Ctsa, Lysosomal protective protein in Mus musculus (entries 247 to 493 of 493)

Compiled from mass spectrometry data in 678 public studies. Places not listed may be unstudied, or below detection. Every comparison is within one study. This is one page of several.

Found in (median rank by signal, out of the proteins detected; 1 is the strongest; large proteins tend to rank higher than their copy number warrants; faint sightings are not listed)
• cerebellum | no. 2800 of 6000 (5 studies, 450 to 4800)
• mesangial cells | no. 2100 of 3500 (1 study)
• gastric epithelial cells | no. 2400 of 4400 (1 study)
• pancreatic cancer organoids | no. 2600 of 5100 (1 study)
• nucleus accumbens | no. 2600 of 5400 (1 study)
• head | no. 2800 of 5800 (1 study)
• dentate gyrus granule cell layer | no. 2200 of 3700 (1 study)
• preCFU-E bone marrow progenitors | no. 2500 of 4400 (1 study)
• brain | no. 2900 of 6000 (25 studies, middle half 2400 to 3500)
• sperm | no. 2600 of 4700 (2 studies, 2300 to 2800)
• LLC cells | no. 2800 of 5500 (1 study)
• circle of Willis | no. 2400 of 4000 (1 study)
• retinal progenitor cells | no. 2600 of 4700 (1 study)
• hippocampus | no. 2800 of 5300 (19 studies, middle half 2100 to 2900)
• gastruloids | no. 2700 of 5000 (1 study)
• right ventricle | no. 2700 of 4900 (3 studies, 1600 to 2900)
• embryo head | no. 3300 of 7400 (1 study)
• cortical neurons | no. 3000 of 6000 (5 studies, 2300 to 3800)
• spleen B cells | no. 3000 of 5900 (2 studies, 1900 to 4100)
• thalamus | no. 3700 of 8800 (1 study)
• corpus callosum | no. 2900 of 5100 (2 studies, 2600 to 3100)
• activated splenocytes | no. 2900 of 5000 (1 study)
• tendon | no. 2400 of 3600 (1 study)
• cortical neurons (Mus musculus with West Nile virus) | no. 2800 of 4800 (1 study)
• Th2 cells | no. 3500 of 7200 (2 studies, 3300 to 3600)
• spinal cord | no. 2400 of 3500 (3 studies, 2200 to 3500)
• retina | no. 3400 of 6500 (4 studies, 3000 to 4300)
• preMegE bone marrow progenitors | no. 2700 of 4200 (1 study)
• forebrain excitatory neurons | no. 2900 of 4700 (1 study)
• striatum | no. 3400 of 5700 (5 studies, 3000 to 4900)
• hippocampal neurons | no. 3800 of 7300 (2 studies, 2500 to 5200)
• prefrontal cortex | no. 3400 of 5600 (4 studies, 2900 to 3500)
• midbrain | no. 3400 of 5100 (1 study)
• E0771 cells | no. 4100 of 6000 (1 study)
• round spermatids | no. 4500 of 7000 (1 study)
• hippocampal graft (Homo sapiens with Mus musculus) | no. 5000 of 7600 (1 study)

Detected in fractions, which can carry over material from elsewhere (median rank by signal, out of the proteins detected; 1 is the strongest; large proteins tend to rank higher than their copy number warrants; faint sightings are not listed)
• RAW264.7 cells, culture medium | no. 22 of 680 (1 study)
• brain endothelial cells, culture medium | no. 51 of 2000 (1 study)
• 9091 pancreatic cancer cells, culture medium | no. 60 of 2700 (1 study)
• 8661 pancreatic cancer cells, culture medium | no. 75 of 2600 (1 study)
• cancer-associated fibroblasts, culture medium | no. 100 of 3400 (1 study)
• MC38 cells, culture medium | no. 110 of 1800 (1 study)
• bone marrow-derived macrophages, extracellular vesicles | no. 88 of 830 (1 study)
• embryonic fibroblasts, culture medium | no. 180 of 2200 (2 studies, 85 to 270)
• reprogrammed hepatocytes, culture medium | no. 170 of 1700 (1 study)
• RAW264.7 cells, phagosomes | no. 230 of 2800 (1 study)
• dermal fibroblasts, culture medium | no. 100 of 510 (3 studies, 60 to 210)
• blood serum, glycoprotein enrichment | no. 110 of 600 (1 study)
• kidney, nuclear extract | no. 390 of 7200 (1 study)
• bone marrow-derived macrophages, phagosomes | no. 220 of 2100 (1 study)
• J774 macrophages, light membranes | no. 280 of 3100 (1 study)
• dental epithelium, nucleus | no. 240 of 2000 (1 study)
• pancreatic cancer cells, culture medium | no. 290 of 2800 (1 study)
• bone marrow-derived macrophages, culture medium | no. 190 of 1200 (1 study)
• Renca cells, extracellular vesicles | no. 160 of 840 (1 study)
• gonadal white adipocytes, culture medium | no. 500 of 6900 (1 study)
• fibroblasts, culture medium | no. 270 of 1900 (2 studies, 120 to 420)
• astrocytes, culture medium | no. 380 of 3400 (1 study)
• MIN6 cells, extracellular vesicles | no. 210 of 1100 (1 study)
• brown adipocytes, mitochondria | no. 410 of 3200 (1 study)
• MH-S cells, extracellular vesicles | no. 500 of 4300 (1 study)
• brain, peptide fraction (molecular weight cut-off filtrate) | no. 200 of 680 (1 study)
• liver, mitochondria | no. 380 of 2200 (3 studies, 380 to 630)
• lung, extracellular vesicles | no. 420 of 2600 (1 study)
• Tm1 cells, culture medium | no. 260 of 940 (1 study)
• embryonic fibroblasts, membranes | no. 530 of 3700 (1 study)
• kidney tubular epithelial cells, mitochondria | no. 330 of 1400 (1 study)
• hepatic stellate cells, cytosol | no. 510 of 3100 (1 study)
• bone marrow, membranes | no. 840 of 8500 (1 study)
• mesothelial cells, membranes | no. 720 of 6000 (1 study)
• GT1-7 cells, light organelle pellet | no. 560 of 3500 (1 study)
• 3T3-J2 fibroblasts, culture medium | no. 310 of 1100 (1 study)
• Engelbreth-Holm-Swarm sarcoma, extracellular matrix | no. 390 of 1600 (1 study)
• bone marrow neutrophils, neutrophil extracellular traps | no. 670 of 4600 (1 study)
• liver, nuclear extract | no. 820 of 6500 (1 study)
• brain endothelial cells, extracellular vesicles | no. 790 of 4900 (1 study)
• primary myoblasts, cytoplasm | no. 700 of 3800 (1 study)
• primary hepatocytes, insoluble fraction | no. 580 of 2200 (1 study)
• kidney, extracted fraction | no. 600 of 2300 (1 study)
• cortical neurons, membranes | no. 560 of 1900 (1 study)
• iKras PDAC cells, RNA-bound proteins (OOPS interface) | no. 690 of 2600 (1 study)
• liver, cytoplasm | no. 1100 of 6600 (1 study)
• primary hepatocytes, culture medium | no. 760 of 2900 (1 study)
• bone marrow, cytoplasm | no. 1200 of 7300 (1 study)
• iKras PDAC cells, OOPS organic phase | no. 760 of 2600 (1 study)
• liver, membranes | no. 970 of 3500 (1 study)
• C2C12 cells, cytoplasm | no. 1400 of 6900 (1 study)
• GT1-7 cells, mitochondria | no. 1000 of 3400 (1 study)
• bone marrow neutrophils, neutrophil extracellular traps (Mus musculus with SFTS virus) | no. 1200 of 4200 (1 study)
• lung, nuclear extract | no. 1700 of 7400 (1 study)
• small intestinal epithelial cells, membranes | no. 1700 of 6400 (1 study)
• cerebral cortex, synaptosomes | no. 2300 of 8100 (1 study)
• brain microvessels, microvascular fragments | no. 2500 of 9100 (1 study)

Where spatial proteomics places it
• lysosome | kidney, liver, E14TG2a cells

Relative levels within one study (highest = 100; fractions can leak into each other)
• lung 100, kidney 53, spleen 40, thymus 26
• blastocyst 100, morula 91, 8-cell embryo 62, 4-cell embryo 28, down to MII oocytes 11
• cultured microglia 100, BV-2 cells 44, microglia 11
• kidney 100, liver 86, brain 28
• spleen 100, bone marrow 85, kidney 70, large intestine 54, down to brain 16
• paw skin 100, dorsal root ganglion 14, sciatic nerve 8, dorsal spinal cord 6
• fractions of 4T1 cells: motile vesicles 100, blebbisomes 33, 2800 g pellet 24, small extracellular vesicles 11, down to large extracellular vesicles 10

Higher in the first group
• conditioned medium of lethally irradiated mouse 3T3-J2 fibroblast feeder cells; low-quality vs standard-quality feeder layer, medium at 16 h: 1.6x (n=3)
• mouse oocytes and preimplantation embryos; 8-cell embryo vs 4-cell embryo: 2.2x (n=3)
• aorta arch of adult male Ldlr-/- mice; high-fat diet vs normal chow diet: 2.9x (n=5)
• aorta segments of adult male Apoe-/- mice; angiotensin II infusion vs saline: 1.6x (n=48)
• aorta segments of adult male Ldlr-/- mice; angiotensin II infusion vs saline: 2.6x (n=48)
• aorta of Ldlr-deficient mice; high-fat diet vs regular chow diet, 3 months: 1.7x (n=4)
• aorta of Ldlr-deficient mice; high-fat diet vs regular chow diet, 6 months: 1.5x (n=4)
• mouse Ba/F3 cells expressing FLT3-ITD with the insertion in the juxtamembrane domain; quizartinib (24 h) vs untreated: 1.7x (n=4)
• blastocysts from C57BL/6J female x PWK/PhJ male mice, cultured in vitro from 8-cell embryos vs full-grown oocytes of C57BL/6J female mice; blastocyst vs full-grown oocyte: quantified only in Blastocyst (n=2)
• cytoplasmic fraction of bone marrow cells from INR leukemic mice co-cultured with bone marrow endothelial cells; Compound 27 Elovl1 inhibitor (5 days) vs vehicle: 1.6x (n=3)
• membrane fraction of bone marrow cells from INR leukemic mice co-cultured with bone marrow endothelial cells; Compound 27 Elovl1 inhibitor (7 days) vs vehicle: 1.5x (n=3)
• conditioned serum-free medium of differentiated C2C12 myotubes; insulin (10 nM, 6 h) vs untreated: 1.6x (n=5)
• cerebrospinal fluid of old mice; APPPS1 transgenic vs non-transgenic: 2.6x (n=8)
• cerebrospinal fluid of mice; A30P alpha-synuclein transgenic vs wild type, at 18 months of age: 2.2x (n=6)
• cerebrospinal fluid of mice; 18 months vs 3 months of age, A30P transgenic: 2.9x (n=6)
• cerebrospinal fluid of adult female mice; 5xFAD (isotype IgG) vs wild type (PBS): 5x (n=5)
• decellularized extracellular matrix of colon from mice; DSS colitis day 80 vs healthy: 3.4x (n=5)
• corpus callosum of mice; lysolecithin lesion at 7 dpi vs no injection: 3.2x (n=4)
• corpus callosum of mice; lysolecithin lesion at 14 dpi vs no injection: 2.6x (n=5)
• mouse embryonic fibroblasts and early iPSC colonies during reprogramming with Yamanaka factors; CYLD-deficient vs wild-type, day 3 of reprogramming: 2.2x (n=3)
• conditioned Opti-MEM medium (secretome) of doxycycline-induced Cas9 mouse embryonic fibroblasts; Dmxl1 and Dmxl2 double knockout vs control sgRNA: 5.9x (n=5)
• mouse E14 embryonic stem cells; mTOR inhibitor (24 h) vs untreated: 2.2x (n=3)
• mouse E14 embryonic stem cells; mTOR inhibitor (48 h) vs untreated: 2x (n=3)
• epididymal visceral white adipose tissue of mice; 8 weeks high-fat diet vs 8 weeks regular chow: 16x (n=5)
• epididymal visceral white adipose tissue of mice; 4 weeks high-fat diet then 4 weeks chow vs 8 weeks regular chow: 18x (n=5)
• mouse EPP2 pancreatic cancer cells with doxycycline-induced Cas9; 50 nM rapamycin (40 h) vs DMSO in control cells: 1.5x (n=5)
• mouse EPP2 pancreatic cancer cells with doxycycline-induced Cas9; 50 nM rapamycin (40 h) vs DMSO in Ctu1 knockout cells: 1.6x (n=5)
• medium conditioned for 24 h by gonadal white adipose tissue adipocytes from high-fat-diet-fed mice; medium from Atg7 knockout adipocytes vs medium from wild type adipocytes, both on high-fat diet: 1.8x (n=4)
• heart tissue of mice; heterozygous Chchd10 mutant knock-in vs wild type: 1.4x (n=4)
• hearts of mice; AAV wild-type Rbm20 vs PBS, in wild-type mice: 1.4x (n=4)
• mouse Hepa1-6 hepatoma cells; 6-AN/Cys@ZIF-8 (24 h) vs untreated: 1.7x (n=4)
• neutrophils differentiated from mouse Hoxb8 cells for 4 days vs mouse Hoxb8 cell-derived progenitors, before differentiation; day 4 neutrophils vs day 0 progenitors, control cells: 2.2x (n=3)
• cultured mouse keratinocytes co-cultured with dermal fibroblasts; Foxn1 overexpression vs GFP control, both in normoxia: 1.5x
• leukemia stem cell-enriched GFP+Kit+ bone marrow cells from mice transplanted with LSK cells transduced with an oncogene; AML1-ETO-driven vs MLL-AF9-driven leukemia: 1.9x (n=4)
• liver of C57BL/6N-background mice; Apc/Smad4 intestinal cancer cachexia vs wild-type littermates, females: 1.5x (n=2)
• liver of BALB/c nude mice; SEKI melanoma xenograft cachexia vs tumour-free controls, females: 1.4x (n=2)
• liver of male C57BL/6 mice; NPLC0393 vs no NPLC0393, both with CCl4: 1.4x (n=3)
• liver of mice; liver-specific Lonp1 knockout vs wild type: 1.6x (n=3)
• lung tissue of mice; bleomycin-induced fibrosis at day 28 vs healthy day 0: 1.7x (n=4)
• lung tissue of mice; bleomycin vs saline, in Vcan heterozygous mice: 5.8x (n=3)
• lung of adult C57BL/6J mice; bleomycin (21 days) vs PBS, in wild type: 1.5x (n=3)
• cultured primary mouse mast cells; IL-4 and IL-33 vs untreated: 1.8x (n=4)
• cultured primary mouse mast cells; IgE, IL-4 and IL-33 vs untreated: 2.3x (n=4)
• mouse embryonic fibroblast (MEF) cells; osmotic stress (sucrose 450 mosm/L, 24 h) vs control medium, both mock transfected: 2.9x (n=5)
• mouse embryonic fibroblast (MEF) cells; osmotic stress (sucrose 450 mosm/L, 24 h) vs control medium, both Bpgm knockdown: 2.5x (n=5)
• pancreas of mice; cerulein-induced acute pancreatitis vs sham: 1.5x (n=6)
• right ventricle of mice; Pkp2 conditional knockout vs control: 1.4x (n=5)
• right ventricle of adult mice; chronic hypoxia vs standard chow diet (normoxia): 1.6x (n=4)
• back skin of adult mice; imiquimod with vehicle gel vs vehicle gel only: 1.5x (n=6)
• sorted male germ cells from mouse testis; early diplotene vs late pachytene spermatocytes: 2.7x (n=3)
• spleen of C57BL/6J mice; 4 weeks vs 1 week of age: 1.6x (n=10)
• splenic B cells from adult C57BL/6J mice; fluvastatin pre-treatment vs none, both LPS + IL-4 in cholesterol-free medium: 1.7x (n=4)
• testis of 11-month-old male mice; human aromatase overexpression (AROM+) vs wild type: 12x (n=3)
• testes of adult mice; Mov10l1 conditional knockout vs littermate control: 2.1x (n=5)
• testis of six-week-old male C57 mice; NHWD870 (4 mg/kg, 3 weeks) vs untreated: 1.5x (n=3)

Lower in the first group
• secreted proteins in concentrated culture supernatant of mouse 9091 pancreatic cancer cells; trametinib plus nintedanib (3 days) vs untreated: 3.1x (n=3)
• secreted proteins in concentrated culture supernatant of mouse 9091 pancreatic cancer cells; trametinib plus nintedanib (7 days) vs untreated: 3.7x (n=3)
• primary B cells from mouse lymph nodes, activated in culture; LPS + IL-4 stimulation vs naive: 1.6x (n=3)
• primary B cells from mouse lymph nodes; activated vs naive: 2.2x (n=3)
• B cells purified from lymph nodes of adult C57BL/6 mice; anti-IgM + anti-CD40 (40 h) vs naive: 3.1x (n=3)
• B cells purified from lymph nodes of adult C57BL/6 mice; anti-IgM + anti-CD40 + IL-4 (40 h) vs naive: 1.7x (n=3)
• bone marrow-derived macrophages from C57BL/6 mice differentiated in culture with M-CSF; PGN4.9 nanoadjuvant vs no nanoadjuvant, in IL-4-polarised macrophages: 1.6x (n=3)
• bronchoalveolar lavage fluid of mice; LPS (48 h) vs unchallenged, mannose receptor knockout mice: 1.5x
• primary CD4+ T cells from mice transduced with an empty vector; CD3/CD28 activation for 24 h vs non-stimulated, empty vector: 2x (n=4)
• primary CD4+ T cells from mice transduced with an empty vector; CD3/CD28 activation for 48 h vs non-stimulated, empty vector: 1.9x (n=4)
• CD8+ T cells from wild-type mice; CD3/CD28 stimulation for 48 h vs not stimulated, Foxk1 knockout: 4.2x (n=4)
• isolated colonic epithelial cells of mice; Citrobacter rodentium infection (14 days) vs uninfected, in Dhps floxed mice: 1.8x (n=4)
• isolated colonic epithelial cells of mice; Citrobacter rodentium infection (14 days) vs uninfected, in epithelial Dhps-deleted mice: 1.6x (n=3)
• EpCAM+ colonic epithelial cells sorted from distal colon of C57BL/6 mice; wild-type C. rodentium-attached cells (6 dpi) vs uninfected: 1.8x (n=3)
• EpCAM+ colonic epithelial cells sorted from distal colon of C57BL/6 mice; CRM12 C. rodentium-attached cells (6 dpi) vs uninfected: 1.5x (n=3)
• serum-free conditioned medium of mouse CT26 colon carcinoma cells; Adam15 knockout vs wild type: 1.3x (n=3)
• mouse embryonic stem cells (E14TG2a) differentiated towards epiblast-like cells; 24 h of epiblast-like cell induction vs untreated: 3.1x (n=4)
• mouse embryonic stem cells (E14TG2a) differentiated towards epiblast-like cells; 48 h of epiblast-like cell induction vs untreated: 5.3x (n=4)
• mouse embryonic stem cells (E14TG2a) differentiated towards epiblast-like cells; 72 h of epiblast-like cell induction vs untreated: 4.2x (n=4)
• mouse E14Tg2a embryonic stem cells; serum/LIF steady state vs 2iL ground state: 2.9x (n=3)
• mouse E14Tg2a embryonic stem cells; epiblast-like stem cells (72 h) vs 2iL ground state: 2.8x (n=3)
• mouse E14Tg2a embryonic stem cells; 2iL to serum/LIF for 1 day vs 2iL: 2.3x (n=3)
• mouse E14Tg2a embryonic stem cells; 2iL to serum/LIF for 3 days vs 2iL: 2.4x (n=3)
• mouse E14Tg2a embryonic stem cells; 2iL to serum/LIF for 7 days vs 2iL: 1.7x (n=3)
• epiblast-like cells differentiated for 48 h from mouse J1 embryonic stem cells vs naive mouse J1 embryonic stem cells cultured in 2i/LIF; epiblast-like cells (48 h differentiation) vs naive embryonic stem cells, both wild type: 2.4x (n=3)
• mouse embryonic stem cell-derived gastruloids; 48 h vs 0 h: 1.6x (n=3)
• mouse embryonic stem cell-derived gastruloids; 96 h vs 0 h: 1.5x (n=3)
• mouse embryonic stem cell-derived gastruloids; 120 h vs 0 h: 1.5x (n=3)
• RNA-crosslinked protein interface fraction (OOPS) of mouse iKras pancreatic ductal adenocarcinoma cells; Kras G12D induction (doxycycline 24 h) vs uninduced: 1.5x (n=6)
• organic phase (non-RNA-bound) protein fraction (OOPS) of mouse iKras pancreatic ductal adenocarcinoma cells; Kras G12D induction (doxycycline 24 h) vs uninduced: 1.7x (n=8)
• mouse iKras pancreatic ductal adenocarcinoma cells; Kras G12D induction (doxycycline 24 h) vs uninduced: 1.9x (n=2)
• immortalized adult-derived mouse microglial (IMG) cells; LPS (24 h) vs untreated, in wild type cells: 1.6x (n=3)
• immortalized mouse macrophages with CRISPR MARCKS knockout; LPS (24 h) vs untreated, in MARCKS knockout cells: 1.5x (n=3)
• intestinal epithelial cells isolated from the colon of mice; wild-type Citrobacter rodentium infection vs uninfected: 1.5x (n=2)
• extracellular vesicles from J774 mouse macrophage cultures; Coxiella burnetii infection vs uninfected: 2.2x
• mitochondria isolated from liver of adult C3H/HeJ mice; DEN-induced tumor vs saline-treated liver: 1.8x (n=8)
• liver of mice fed a choline-deficient, L-amino acid-defined, high-fat diet; CGI-58 ASO vs control ASO, both on CDAHFD: 1.5x (n=6)
• liver tissue of adult male C57BL/6N mice on a high-fat diet vs liver tissue of adult male C57BL/6N mice on a chow diet; high-fat diet vs chow diet, both vehicle-treated: 1.6x (n=3)
• liver of adult male C57BL/6J mice; high-fat diet vs normal chow diet: 2.1x (n=2)
• mouse macrophages in culture; Neisseria OMVs (50 µg/mL, 24 h) vs PBS: 1.7x (n=3)
• mouse MBEC4 brain microvascular endothelial cells; low arginine vs normal arginine medium, both with DMSO: 1.5x (n=3)
• mouse MBEC4 brain microvascular endothelial cells; low arginine vs normal arginine medium, both with GCN2iB: 1.5x (n=3)
• matrix vesicles isolated from extracellular matrix of MC3T3-E1 mouse osteoblast cultures; day 21 vs day 7 of osteogenic differentiation: 2.2x (n=3)
• mixed forebrain cultures from mouse; bafilomycin A1 added to SBI-0206569 and SAR405 vs SBI-0206569 and SAR405 alone: 2.6x (n=5)
• purified monocytic myeloid-derived suppressor cells differentiated ex vivo from bone marrow of C57BL/6 mice vs ex vivo differentiated bone marrow-derived myeloid cells of C57BL/6 mice cultured in B16F0-MCSF conditioned medium; monocytic MDSC vs TAM: 5.5x (n=3)
• naive CD4+ T cells purified from spleens of mice; 24 h activation with anti-CD3/CD28 vs resting, young mice: 2.1x (n=3)
• mouse NIH-3T3 fibroblasts; valinomycin vs vehicle: 2.3x (n=3)
• oocytes isolated from mouse ovaries; postnatal day 5 vs day 2: 5.3x (n=6)
• oocytes isolated from mouse ovaries; postnatal day 10 vs day 5: quantified only in P5 (n=6)
• conditioned medium of cultured pancreatic cancer cells derived from KPCP mouse tumors; BB94 vs DMSO: 2x (n=3)
• primary hepatocytes isolated from liver of adult male C57BL/6NTac mice and 2D-cultured vs liver of adult male C57BL/6NTac mice; 24 h 2D culture of primary hepatocytes vs whole liver: 1.9x (n=8)
• mouse RAW264.7 macrophage cells; heat stress vs control: 1.5x (n=3)
• serum-free culture medium (secretome) of mouse RAW264.7 macrophages; repeated LPS stimulation (LPS-tolerant) vs untreated: 3.3x (n=4)
• serum-free culture medium (secretome) of mouse RAW264.7 macrophages; repeated LPS stimulation (LPS-tolerant) vs single LPS stimulation: 3.1x (n=4)
• sorted male germ cells from mouse testis; zygotene vs leptotene spermatocytes: 4.6x (n=3)

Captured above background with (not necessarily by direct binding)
• APEX2 proximity-labelling streptavidin pull-downs from mouse C2C12 myoblasts; Twinkle-K320E-APEX2 vs empty vector: quantified only in K320E-APEX2 (n=3)
• streptavidin pull-downs of biotin-tetrazine clicked proteins from mouse DC2.4 dendritic cells; 10 µM sterculic acid vs vehicle, both after 100 ng/mL LPS for 24 h: 4.2x (n=3)
• anti-HA pull-downs from immortalized mouse embryonic fibroblasts; LysoTag lysosome IP vs mock IP, wild-type VPS35: 47x (n=6)
• anti-HA pull-downs from immortalized mouse embryonic fibroblasts; LysoTag lysosome IP vs mock IP, VPS35 D620N: 56x (n=6)
• anti-HA pull-downs from homozygous VPS35 D620N knock-in mouse embryonic fibroblasts; LysoTag lysosome IP vs mock IP: 21x (n=6)
• lysosomal immunoprecipitates from doxycycline-inducible Cas9 mouse embryonic fibroblasts expressing TMEM192 tags; TMEM192-3xHA Lyso-IP vs TMEM192-2xFlag control IP: 4.4x (n=4)
• phagosome lumen proximity-labeling pull-downs from immortalized mouse bone marrow-derived macrophages; HRP-coated bead phagosome labeling vs BSA-coated bead (no HRP) control: 5.8x (n=3)
• phagosome lumen proximity-labeling pull-downs from immortalized mouse bone marrow-derived macrophages; HRP-coated E. coli phagosome labeling vs unlabeled E. coli control: 65x (n=3)
• lysosome immunoprecipitates from liver of adult mice; LysoTag (L+) lysosome IP vs control (L-) IP: 84x (n=3)
• anti-HA lysosome immunoprecipitates from mouse Neuro-2a neuroblastoma cells; TMEM192-3xHA anti-HA LysoIP vs untagged background, cells without human APOE: 24x (n=3)
• anti-HA lysosome immunoprecipitates from mouse Neuro-2a neuroblastoma cells; TMEM192-3xHA anti-HA LysoIP vs untagged background, cells expressing human APOE3: 28x (n=3)
• anti-HA lysosome immunoprecipitates from mouse Neuro-2a neuroblastoma cells; TMEM192-3xHA anti-HA LysoIP vs untagged background, cells expressing human APOE4: 29x (n=3)
• anti-FLAG pull-downs from testis nuclear extracts of adult mice; Flag-EZH1 pull-down vs untagged control: quantified only in EZH1-Flag (n=3)

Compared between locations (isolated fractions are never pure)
• extracellular vesicles from mouse 4T1 breast cancer cells; MoVes vs small EVs: 9.8x higher (n=3)
• extracellular vesicles from mouse 4T1 breast cancer cells; MoVes vs large EVs: 9x higher (n=3)
• Mus musculus bone marrow monocytes; CD11b-high vs CD11b-low precursors, both from control mice: 1.7x higher (n=4)
• Mus musculus; brain capillary fraction vs whole brain lysate: 2.9x higher (n=4)
• Mus musculus; isolated brain endothelial cells vs full brain tissue: 3.6x higher (n=4)
• Mus musculus; cTECs vs mTECs: 1.9x lower (n=3)
• Mus musculus; dorsal spinal cord vs dorsal root ganglia: 2.3x lower (n=6)
• FACS-sorted cells from mouse embryonic stem cell-derived gastruloids; RFP-positive vs reporter-negative cells: 1.9x higher (n=3)
• Mus musculus; kidney vs brain: 2.4x higher (n=2)
• Mus musculus; kidney vs brain: 3.5x higher (n=2)
• Mus musculus nuclear extract; kidney vs liver, ZT4: 2.2x higher (n=3)
• Mus musculus nuclear extract; kidney vs liver, ZT7: 2.6x higher (n=3)
• Mus musculus nuclear extract; kidney vs liver, ZT10: 1.8x higher (n=3)
• Mus musculus; Lgr5-high cells vs Lgr5-low cells: 2.1x higher (n=12)
• Mus musculus; liver vs brain: 2.3x higher (n=2)
• Mus musculus; liver vs brain: 3x higher (n=2)
• Mus musculus; lung vs kidney: 1.6x higher (n=3)
• Mus musculus nuclear extract; lung vs liver, ZT10: 3.9x lower (n=3)
• Mus musculus; mesangial cells vs endothelial cells: 2.6x higher (n=5)
• Mus musculus; podocytes vs endothelial cells: 2.5x higher (n=5)
• Mus musculus; epithelial cell-enriched fraction vs whole jejunum tissue: 2x higher (n=9)
• Mus musculus T-cell blasts; TIS vs parental cell lysate: quantified only in CD4 T cells (n=3)
• Mus musculus; thymus vs spleen: 1.8x lower (n=3)